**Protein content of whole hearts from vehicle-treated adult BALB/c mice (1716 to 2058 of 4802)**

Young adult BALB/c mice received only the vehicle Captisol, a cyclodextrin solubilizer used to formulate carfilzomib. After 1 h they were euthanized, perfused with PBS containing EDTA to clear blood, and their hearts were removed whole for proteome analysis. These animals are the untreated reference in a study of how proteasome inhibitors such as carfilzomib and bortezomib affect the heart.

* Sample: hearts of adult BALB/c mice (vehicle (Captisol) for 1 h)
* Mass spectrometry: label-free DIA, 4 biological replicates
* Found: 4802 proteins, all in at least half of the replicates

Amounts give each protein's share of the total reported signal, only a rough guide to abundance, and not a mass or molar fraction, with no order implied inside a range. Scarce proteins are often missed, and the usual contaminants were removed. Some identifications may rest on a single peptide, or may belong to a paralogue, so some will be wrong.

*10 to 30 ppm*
* Aamdc – Mth938 domain-containing protein [Q8R0P4]
* Abcb10 – ATP-binding cassette sub-family B member 10, mitochondrial [Q9JI39]
* Abcc9 – ATP-binding cassette sub-family C member 9 [P70170]
* Abhd16a – Phosphatidylserine lipase ABHD16A [Q9Z1Q2]
* Acap2 – Arf-GAP with coiled-coil, ANK repeat and PH domain-containing protein 2 [Q6ZQK5]
* Acox3 – Peroxisomal acyl-coenzyme A oxidase 3 [Q9EPL9]
* Acsf2 – Medium-chain acyl-CoA ligase ACSF2, mitochondrial [Q8VCW8]
* Actl6a – Actin-like protein 6A [Q9Z2N8]
* Adck1 – AarF domain-containing protein kinase 1 [Q9D0L4]
* Adhfe1 – Hydroxyacid-oxoacid transhydrogenase, mitochondrial [Q8R0N6]
* Adprh – ADP-ribosylhydrolase ARH1 [P54923]
* Agrn – Agrin [M0QWP1]
* Aimp2 – Aminoacyl tRNA synthase complex-interacting multifunctional protein 2 [Q8R010]
* Akt2 – RAC-beta serine/threonine-protein kinase [Q60823]
* Amacr – Alpha-methylacyl-CoA racemase [O09174]
* Ampd3 – AMP deaminase 3 [O08739]
* Ankrd13a – Ankyrin repeat domain-containing protein 13A [Q80UP5]
* Anxa1 – Annexin A1 [P10107]
* Aoc3 – Amine oxidase [copper-containing] 3 [O70423]
* Ap2s1 – AP-2 complex subunit sigma [P62743]
* Ap5b1 – AP-5 complex subunit beta-1 [Q3TAP4]
* Apex1 – DNA repair nuclease/redox regulator APEX1 [P28352]
* Aplp2 – Amyloid beta precursor like protein 2 [Q3UDL6]
* Apoc1 – Apolipoprotein C-I [P34928]
* Apoe – Apolipoprotein E [P08226]
* Apoh – Beta-2-glycoprotein 1 [Q01339]
* Arf4 – ADP-ribosylation factor 4 [P61750]
* Armc6 – Armadillo repeat-containing protein 6 [Q8BNU0]
* Arpc2 – Actin-related protein 2/3 complex subunit 2 [Q9CVB6]
* Asah1 – Acid ceramidase [Q9WV54]
* Atp2b1 – Plasma membrane calcium-transporting ATPase 1 [G5E829]
* Atp9a – Probable phospholipid-transporting ATPase IIA [O70228]
* Atpaf1 – ATP synthase mitochondrial F1 complex assembly factor 1 [Q811I0]
* Aurkaip1 – Small ribosomal subunit protein mS38 [Q9DCJ7]
* B2m – Beta-2-microglobulin [P01887]
* Bola1 – BolA-like protein 1 [Q9D8S9]
* Bola3 – BolA-like protein 3 [Q8CEI1]
* Bpnt1 – 3'(2'),5'-bisphosphate nucleotidase 1 [A0A1B0GRV0]
* Btnl9 – Butyrophilin-like protein 9 [Q8BJE2]
* Cacybp – Calcyclin-binding protein [Q9CXW3]
* Cand1 – Cullin-associated NEDD8-dissociated protein 1 [Q6ZQ38]
* Capn1 – Calpain-1 catalytic subunit [O35350]
* Cast – Calpastatin [P51125]
* Ccdc141 – Coiled-coil domain-containing protein 141 [E9Q8Q6]
* Ccdc47 – PAT complex subunit CCDC47 [Q9D024]
* Ccdc93 – Coiled-coil domain-containing protein 93 [Q7TQK5]
* Ccs – Copper chaperone for superoxide dismutase [Q9WU84]
* Cd93 – Complement component C1q receptor [O89103]
* Cebpzos – Protein CEBPZOS [Q8BTE5]
* Chchd10 – CHCH domain-containing protein [Q2V056]
* Chchd6 – MICOS complex subunit Mic25 [Q91VN4]
* Clasp2 – CLIP-associating protein 2 [Q8BRT1]
* Clcn7 – H(+)/Cl(-) exchange transporter 7 [O70496]
* Clptm1 – Putative lipid scramblase CLPTM1 [Q8VBZ3]
* Clpx – ATP-dependent clpX-like chaperone, mitochondrial [Q9JHS4]
* Cmtr1 – Cap-specific mRNA (nucleoside-2'-O-)-methyltransferase 1 [Q9DBC3]
* Cnih4 – Protein cornichon homolog 4 [Q9CX13]
* Coa7 – Cytochrome c oxidase assembly factor 7 [Q921H9]
* Coa8 – Cytochrome c oxidase assembly factor 8 [Q9CQW7]
* Col5a1 – Collagen alpha-1(V) chain [O88207]
* Cops2 – COP9 signalosome complex subunit 2 [P61202]
* Cops8 – COP9 signalosome complex subunit 8 [Q8VBV7]
* COX1 – Cytochrome c oxidase subunit 1 [A0A075DCV7]
* Cox15 – Heme A synthase COX15 [Q8BJ03]
* Cpne3 – Copine-3 [Q8BT60]
* Cr1l – Complement component receptor 1-like protein [Q64735]
* Csnk1a1 – Casein kinase I isoform alpha [Q8BK63]
* Ctnnd1 – Catenin delta-1 [P30999]
* Cygb – Cytoglobin [Q9CX80]
* Dad1 – Dolichyl-diphosphooligosaccharide--protein glycosyltransferase subunit DAD1 [P61804]
* Dazap1 – DAZ-associated protein 1 [Q9JII5]
* Dctn3 – Dynactin subunit 3 [Q9Z0Y1]
* Dennd4c – DENN domain-containing protein 4C [A6H8H2]
* Dhrs7 – Dehydrogenase/reductase SDR family member 7 [Q9CXR1]
* Dhrs7b – Dehydrogenase/reductase SDR family member 7B [Q99J47]
* Dhx30 – ATP-dependent RNA helicase DHX30 [Q99PU8]
* Dip2c – Dip2c protein [B2RQ71]
* Dnaja1 – DnaJ homolog subfamily A member 1 [P63037]
* Dnajb6 – DnaJ homolog subfamily B member 6 [O54946]
* Dnm1 – Dynamin-1 [P39053]
* Dock9 – Dock9 protein [B2RY79]
* Drg1 – Developmentally-regulated GTP-binding protein 1 [P32233]
* Dusp3 – Dual specificity protein phosphatase 3 [Q9D7X3]
* Ebp – 3-beta-hydroxysteroid-Delta(8),Delta(7)-isomerase [P70245]
* Ecsit – Evolutionarily conserved signaling intermediate in Toll pathway, mitochondrial [Q9QZH6]
* Eftud2 – 116 kDa U5 small nuclear ribonucleoprotein component [O08810]
* Ehhadh – Peroxisomal bifunctional enzyme [Q9DBM2]
* Eif3c – Eukaryotic translation initiation factor 3 subunit C [Q8R1B4]
* Eif4h – Eukaryotic translation initiation factor 4H [Q9WUK2]
* Eif6 – Eukaryotic translation initiation factor 6 [O55135]
* Emc7 – Endoplasmic reticulum membrane protein complex subunit 7 [Q9EP72]
* Enpep – Glutamyl aminopeptidase [P16406]
* Epb41 – Protein 4.1 [P48193]
* Ephx1 – Epoxide hydrolase 1 [Q9D379]
* Exoc8 – Exocyst complex component 8 [Q6PGF7]
* Ext2 – Exostosin-2 [P70428]
* F3 – Tissue factor [P20352]
* Fastkd2 – FAST kinase domain-containing protein 2, mitochondrial [Q922E6]
* Fbl – rRNA 2'-O-methyltransferase fibrillarin [P35550]
* Fbxo7 – F-box only protein 7 [Q3U7U3]
* Fermt3 – Fermitin family homolog 3 [Q8K1B8]
* Fitm1 – Fat storage-inducing transmembrane protein 1 [Q91V79]
* Fitm2 – Acyl-coenzyme A diphosphatase FITM2 [P59266]
* Fkbp8 – Peptidyl-prolyl cis-trans isomerase FKBP8 [O35465]
* Flna – Filamin, alpha [B9EKP5]
* Frmd5 – FERM domain containing 5 [A0A1D5RLQ6]
* Fsd1l – FSD1-like protein [Q8BYN5]
* Fus – RNA-binding protein FUS [P56959]
* G3bp1 – Ras GTPase-activating protein-binding protein 1 [P97855]
* Galk2 – N-acetylgalactosamine kinase [Q68FH4]
* Get3 – ATPase GET3 [O54984]
* Gls – Glutaminase kidney isoform, mitochondrial [D3Z7P3]
* Gmps – GMP synthase [glutamine-hydrolyzing] [Q3THK7]
* Gnpat – Dihydroxyacetone phosphate acyltransferase [P98192]
* Gnpda1 – Glucosamine-6-phosphate deaminase 1 [O88958]
* Golga5 – Golgin subfamily A member 5 [Q9QYE6]
* Gorasp2 – Golgi reassembly-stacking protein 2 [Q99JX3]
* Grb2 – Growth factor receptor-bound protein 2 [Q60631]
* Gsk3b – Glycogen synthase kinase-3 beta [Q9WV60]
* Gspt1 – Eukaryotic peptide chain release factor GTP-binding subunit ERF3A [Q8R050]
* Gtf2i – General transcription factor II-I [Q9ESZ8]
* H2-D1 – H-2 class I histocompatibility antigen, D-B alpha chain [P01899]
* H2-K1 – H-2 class I histocompatibility antigen, K-D alpha chain [P01902]
* H3-5 – Histone H3.3C [P02301]
* Hdhd3 – Haloacid dehalogenase-like hydrolase domain-containing protein 3 [Q9CYW4]
* Hmox2 – Heme oxygenase 2 [O70252]
* Hnrnpf – Heterogeneous nuclear ribonucleoprotein F [Q9Z2X1]
* Hrg – Histidine-rich glycoprotein [Q9ESB3]
* Hscb – Iron-sulfur cluster co-chaperone protein HscB [Q8K3A0]
* Hsdl1 – Inactive hydroxysteroid dehydrogenase-like protein 1 [Q8BTX9]
* Hspa14 – Heat shock 70 kDa protein 14 [Q99M31]
* Hycc1 – Hyccin [Q3U2M0]
* Iba57 – Iron-sulfur cluster assembly factor IBA57, mitochondrial [Q8CAK1]
* Igfbp7 – Insulin-like growth factor-binding protein 7 [Q61581]
* Ilf3 – Interleukin enhancer-binding factor 3 [Q9Z1X4]
* Ilvbl – 2-hydroxyacyl-CoA lyase 2 [Q8BU33]
* Inpp5a – Inositol polyphosphate-5-phosphatase A [Q7TNC9]
* Ipo7 – Importin-7 [Q9EPL8]
* Ipo9 – Importin-9 [Q91YE6]
* Isg20l2 – Interferon-stimulated 20 kDa exonuclease-like 2 [Q3U1G5]
* Isyna1 – Inositol-3-phosphate synthase 1 [Q9JHU9]
* Itih1 – Inter-alpha-trypsin inhibitor heavy chain H1 [Q91WU7]
* Itih2 – Inter-alpha-trypsin inhibitor heavy chain H2 [Q61703]
* Kif13a – Kinesin-like protein KIF13A [Q9EQW7]
* Klc4 – Kinesin light chain 4 [Q9DBS5]
* Klhl31 – Kelch-like protein 31 [G3X9D8]
* Kpna4 – Importin subunit alpha-3 [O35343]
* L1cam – Neural cell adhesion molecule L1 [A2AFG7]
* Lamp2 – Lysosome-associated membrane glycoprotein 2 [P17047]
* Lcp1 – Plastin-2 [Q61233]
* Limd1 – LIM domain-containing protein 1 [Q9QXD8]
* Lmnb2 – Lamin-B2 [P21619]
* Lsm6 – U6 snRNA-associated Sm-like protein LSm6 [P62313]
* Ly6c1 – Lymphocyte antigen 6C1 [P0CW02]
* Lypla2 – Acyl-protein thioesterase 2 [Q9WTL7]
* Map3k20 – Protein kinase domain-containing protein [Q3TRG2]
* Map7d1 – MAP7 domain-containing protein 1 [A2AJI0]
* Mapk1 – Mitogen-activated protein kinase 1 [P63085]
* Mapkapk2 – non-specific serine/threonine protein kinase [A0A4P3APB9]
* Mat2a – S-adenosylmethionine synthase isoform type-2 [Q3THS6]
* Metap1 – Methionine aminopeptidase 1 [Q8BP48]
* Mfge8 – Lactadherin [Q3TDU5]
* Mfn2 – Mitofusin-2 [Q80U63]
* Mix23 – Protein MIX23 [Q8R3Q6]
* Mlec – Malectin [Q6ZQI3]
* Mmrn2 – Multimerin-2 [A6H6E2]
* Mrpl1 – Large ribosomal subunit protein uL1m [Q99N96]
* Mrpl11 – Large ribosomal subunit protein uL11m [Q9CQF0]
* Mrpl19 – Large ribosomal subunit protein bL19m [Q9D338]
* Mrpl27 – Large ribosomal subunit protein bL27m [Q99N92]
* Mrpl39 – Large ribosomal subunit protein mL39 [Q9JKF7]
* Mrpl4 – Large ribosomal subunit protein uL4m [Q9DCU6]
* Mrpl41 – Large ribosomal subunit protein mL41 [Q9CQN7]
* Mrpl46 – Large ribosomal subunit protein mL46 [Q9EQI8]
* Mrpl47 – Large ribosomal subunit protein uL29m [Q8K2Y7]
* Mrpl55 – Large ribosomal subunit protein mL55 [Q9CZ83]
* Mrpl58 – Large ribosomal subunit protein mL62 [Q8R035]
* Mrps22 – Small ribosomal subunit protein mS22 [Q9CXW2]
* Mrps28 – Small ribosomal subunit protein bS1m [Q9CY16]
* Mrps5 – Small ribosomal subunit protein uS5m [Q99N87]
* Mrps7 – Small ribosomal subunit protein uS7m [Q80X85]
* Msl1 – Male-specific lethal 1 homolog [Q6PDM1]
* Mtap – S-methyl-5'-thioadenosine phosphorylase [Q9CQ65]
* Mtdh – Protein LYRIC [Q80WJ7]
* Mtfr1 – Mitochondrial fission regulator 1 [Q99MB2]
* Mtpn – Myotrophin [P62774]
* Mttp – Microsomal triglyceride transfer protein large subunit [O08601]
* Mustn1 – Musculoskeletal embryonic nuclear protein 1 [Q99JI1]
* Myh8 – Myosin-8 [P13542]
* Myo6 – Unconventional myosin-VI [E9PVU0]
* Naa15 – N(alpha)-acetyltransferase 15, NatA auxiliary subunit [G3X8Y3]
* Naa25 – N-alpha-acetyltransferase 25, NatB auxiliary subunit [Q8BWZ3]
* Naga – Alpha-N-acetylgalactosaminidase [Q9QWR8]
* Nagk – N-acetyl-D-glucosamine kinase [Q9QZ08]
* Ndufaf6 – NADH dehydrogenase (ubiquinone) complex I, assembly factor 6 [A2AIL4]
* Nedd4 – E3 ubiquitin-protein ligase NEDD4 [P46935]
* Nhlrc2 – NHL repeat-containing protein 2 [Q8BZW8]
* Nme3 – Nucleoside diphosphate kinase 3 [Q9WV85]
* Nmnat3 – Nicotinamide/nicotinic acid mononucleotide adenylyltransferase 3 [Q99JR6]
* Nono – Non-POU domain-containing octamer-binding protein [Q99K48]
* Npl – N-acetylneuraminate lyase [Q9DCJ9]
* Nt5c2 – Cytosolic purine 5'-nucleotidase [Q3V1L4]
* Nudt13 – NAD(P)H pyrophosphatase NUDT13, mitochondrial [Q8JZU0]
* Nudt21 – Cleavage and polyadenylation specificity factor subunit 5 [Q9CQF3]
* Nvl – Nuclear valosin-containing protein-like [Q9DBY8]
* Oma1 – Metalloendopeptidase OMA1, mitochondrial [Q9D8H7]
* Oxnad1 – Oxidoreductase NAD-binding domain-containing protein 1 [Q8VE38]
* Oxsm – 3-oxoacyl-[acyl-carrier-protein] synthase, mitochondrial [Q9D404]
* Pacs1 – Phosphofurin acidic cluster sorting protein 1 [Q8K212]
* Pafah1b2 – Platelet-activating factor acetylhydrolase IB subunit alpha2 [Q61206]
* Pam16 – Mitochondrial import inner membrane translocase subunit TIM16 [Q9CQV1]
* Parp4 – Protein mono-ADP-ribosyltransferase PARP4 [E9PYK3]
* Patl1 – Protein PAT1 homolog 1 [Q3TC46]
* Pbxip1 – Pre-B-cell leukemia transcription factor-interacting protein 1 [Q3TVI8]
* Pcm1 – Pericentriolar material 1 protein [Q9R0L6]
* Pcyox1 – Prenylcysteine oxidase 1 [Q9CQF9]
* Pdcd5 – Programmed cell death protein 5 [P56812]
* Pdf – Peptide deformylase, mitochondrial [S4R2K0]
* Pdpk1 – 3-phosphoinositide-dependent protein kinase 1 [Q9Z2A0]
* Pdpr – Pyruvate dehydrogenase phosphatase regulatory subunit, mitochondrial [Q7TSQ8]
* Pfdn2 – Prefoldin subunit 2 [O70591]
* Phkg2 – Phosphorylase b kinase gamma catalytic chain, liver/testis isoform [Q9DB30]
* Pi4ka – Phosphatidylinositol 4-kinase alpha [E9Q3L2]
* Pigu – GPI-anchor transamidase component PIGU [Q8K358]
* Pin1 – Peptidyl-prolyl cis-trans isomerase NIMA-interacting 1 [Q9QUR7]
* Pip4k2c – Phosphatidylinositol 5-phosphate 4-kinase type-2 gamma [Q91XU3]
* Pir – Pirin [Q9D711]
* Plcd1 – 1-phosphatidylinositol 4,5-bisphosphate phosphodiesterase delta-1 [Q8R3B1]
* Plcg2 – 1-phosphatidylinositol 4,5-bisphosphate phosphodiesterase gamma-2 [Q8CIH5]
* Pole3 – DNA polymerase epsilon subunit 3 [Q9JKP7]
* Ppfia1 – Ppfia1 protein [B2RXQ2]
* Ppm1j – Protein phosphatase 1J [Q149T7]
* Ppp1r3a – Protein phosphatase 1 regulatory subunit 3A [Q99MR9]
* Ppp5c – Serine/threonine-protein phosphatase 5 [Q60676]
* Pptc7 – Protein phosphatase PTC7 homolog [Q6NVE9]
* Prelid2 – PRELI domain-containing protein 2 [Q0VBB0]
* Prkag1 – 5'-AMP-activated protein kinase subunit gamma-1 [O54950]
* Prkcsh – Glucosidase 2 subunit beta [O08795]
* Prmt8 – Protein arginine N-methyltransferase 8 [Q6PAK3]
* Prpf19 – Pre-mRNA-processing factor 19 [Q99KP6]
* Prpf3 – U4/U6 small nuclear ribonucleoprotein Prp3 [Q922U1]
* Prxl2a – Peroxiredoxin-like 2A [Q9CYH2]
* Psmc4 – 26S proteasome regulatory subunit 6B [P54775]
* Psmd9 – 26S proteasome non-ATPase regulatory subunit 9 [Q3THC1]
* Psme4 – Proteasome activator complex subunit 4 [Q5SSW2]
* Psph – Phosphoserine phosphatase [Q99LS3]
* Pter – N-acetyltaurine hydrolase [Q60866]
* Ptgis – Prostacyclin synthase [O35074]
* Ptrhd1 – Putative peptidyl-tRNA hydrolase PTRHD1 [D3Z4S3]
* Purb – Transcriptional regulator protein Pur-beta [O35295]
* Q3UCL5 – Ferritin
* Q9D9Y2 – Tubulin alpha-3 chain
* Qars1 – Glutamine--tRNA ligase [Q8BML9]
* Rab11fip5 – Rab11 family-interacting protein 5 [A0A0N4SW73]
* Rab13 – Ras-related protein Rab-13 [Q9DD03]
* Rab3d – Ras-related protein Rab-3D [P35276]
* Rab5b – Ras-related protein Rab-5B [P61021]
* Rabggta – Geranylgeranyl transferase type-2 subunit alpha [Q9JHK4]
* Rad23b – UV excision repair protein RAD23 homolog B [P54728]
* Rars1 – Arginine--tRNA ligase, cytoplasmic [Q9D0I9]
* Rb1cc1 – RB1-inducible coiled-coil protein 1 [Q9ESK9]
* Rbm14 – RNA-binding protein 14 [Q8C2Q3]
* Rbmx – RNA-binding motif protein, X chromosome [Q9WV02]
* Relch – RAB11-binding protein RELCH [A0A087WSS1]
* Rexo2 – Oligoribonuclease, mitochondrial [Q9D8S4]
* Rftn1 – Raftlin [Q6A0D4]
* Rhot1 – Mitochondrial Rho GTPase 1 [Q8BG51]
* Rps27l – Small ribosomal subunit protein eS27-like [Q6ZWY3]
* Rrbp1 – Ribosome-binding protein 1 [Q99PL5]
* Rtca – RNA 3'-terminal phosphate cyclase [Q91YL8]
* RTRAF – RNA transcription, translation and transport factor protein [Q9CQE8]
* Sar1a – small monomeric GTPase [Q99JZ4]
* Scn5a – Sodium channel protein type 5 subunit alpha [Q9JJV9]
* Scn7a – Sodium channel protein type 7 subunit alpha [B1AYL1]
* Sec22b – Vesicle-trafficking protein SEC22b [O08547]
* Sec23ip – SEC23-interacting protein [A0AUN0]
* Serpina3n – Serine protease inhibitor A3N [Q91WP6]
* Sf3b3 – Splicing factor 3B subunit 3 [Q921M3]
* Shank3 – SH3 and multiple ankyrin repeat domains protein 3 [Q4ACU6]
* Sirt3 – NAD-dependent protein deacetylase sirtuin-3 [Q8R104]
* Slc12a4 – Solute carrier family 12 member 4 [Q9JIS8]
* Slc12a7 – Solute carrier family 12 member 7 [Q9WVL3]
* Slc25a15 – Mitochondrial ornithine transporter 1 [Q9WVD5]
* Slc25a22 – Mitochondrial glutamate carrier 1 [Q9D6M3]
* Slc25a29 – Mitochondrial basic amino acids transporter [Q8BL03]
* Slirp – SRA stem-loop-interacting RNA-binding protein, mitochondrial [Q9D8T7]
* Smim20 – Small integral membrane protein 20 [D3Z7Q2]
* Smyd5 – Protein-lysine N-trimethyltransferase SMYD5 [Q3TYX3]
* Snx6 – Sorting nexin-6 [Q6P8X1]
* Sos1 – Son of sevenless homolog 1 [Q62245]
* Sqstm1 – Sequestosome-1 [Q64337]
* Srp68 – Signal recognition particle subunit SRP68 [Q8BMA6]
* Srsf1 – Serine/arginine-rich splicing factor 1 [Q6PDM2]
* Srsf2 – Serine/arginine-rich splicing factor 2 [Q62093]
* Ssbp1 – Single-stranded DNA-binding protein [Q8R2K3]
* Stab1 – Stabilin-1 [E5RKB6]
* Stoml2 – Stomatin-like protein 2, mitochondrial [Q99JB2]
* Stx7 – Syntaxin-7 [O70439]
* Sulf2 – Extracellular sulfatase Sulf-2 [Q8CFG0]
* Sumo2 – Small ubiquitin-related modifier 2 [P61957]
* Supv3l1 – ATP-dependent RNA helicase SUPV3L1, mitochondrial [Q80YD1]
* Synj2bp – Synaptojanin-2-binding protein [Q9D6K5]
* Tapt1 – Transmembrane anterior posterior transformation protein 1 [Q4VBD2]
* Tbca – Tubulin-specific chaperone A [P48428]
* Tbcb – Tubulin-folding cofactor B [Q9D1E6]
* Tcerg1 – Transcription elongation regulator 1 [Q8CGF7]
* Tcp1 – T-complex protein 1 subunit alpha [P11983]
* Tfb1m – Dimethyladenosine transferase 1, mitochondrial [Q8JZM0]
* Tigar – Fructose-2,6-bisphosphatase TIGAR [Q8BZA9]
* Timm8b – Mitochondrial import inner membrane translocase subunit Tim8 B [P62077]
* Tm9sf2 – Transmembrane 9 superfamily member 2 [P58021]
* Tmed9 – GOLD domain-containing protein [Q9CZL0]
* Tmem11 – Transmembrane protein 11, mitochondrial [Q8BK08]
* Tmem160 – Transmembrane protein 160 [Q9D938]
* Tmem258 – Dolichyl-diphosphooligosaccharide--protein glycosyltransferase subunit TMEM258 [P61166]
* Tmt1a – AAM-B protein [Q5K4Q9]
* Tmtc3 – Protein O-mannosyl-transferase TMTC3 [Q8BRH0]
* Tmx2 – Thioredoxin-related transmembrane protein 2 [Q9D710]
* Tmx3 – Protein disulfide-isomerase TMX3 [Q8BXZ1]
* Tmx4 – Thioredoxin-related transmembrane protein 4 [Q8C0L0]
* Tom1 – Target of Myb1 membrane trafficking protein [O88746]
* Tomm40l – Mitochondrial import receptor subunit TOM40B [Q9CZR3]
* Top3b – DNA topoisomerase 3-beta-1 [Q9Z321]
* Tpp1 – Tripeptidyl-peptidase 1 [O89023]
* Trappc1 – Trafficking protein particle complex subunit 1 [Q5NCF2]
* Twf2 – Twinfilin-2 [Q9Z0P5]
* Txndc12 – Thioredoxin domain-containing protein 12 [Q9CQU0]
* Ubap2l – Ubiquitin-associated protein 2-like [Q80X50]
* Ube3c – Ubiquitin-protein ligase E3C [Q80U95]
* Ubr1 – E3 ubiquitin-protein ligase [Q2M4I1]
* Ufc1 – Ubiquitin-fold modifier-conjugating enzyme 1 [Q9CR09]
* Ufm1 – Ubiquitin-fold modifier 1 [P61961]
* Ulk1 – Serine/threonine-protein kinase ULK1 [O70405]
* Uqcc2 – Ubiquinol-cytochrome c reductase complex assembly factor 2 [Q9CQY6]
* Urod – Uroporphyrinogen decarboxylase [P70697]
* Usp25 – Ubiquitin carboxyl-terminal hydrolase 25 [A0A5F8MPP4]
* Vps11 – Vacuolar protein sorting-associated protein 11 homolog [Q91W86]
* Vps26b – Vacuolar protein sorting-associated protein 26B [Q8C0E2]
* Vps28 – Vacuolar protein sorting-associated protein 28 homolog [Q9D1C8]
* Vps53 – Vacuolar protein sorting-associated protein 53 homolog [Q8CCB4]
* Vwa1 – von Willebrand factor A domain-containing protein 1 [Q8R2Z5]
* Wfs1 – Wolframin [P56695]
* Zbtb20 – Zinc finger and BTB domain-containing protein 20 [Q8K0L9]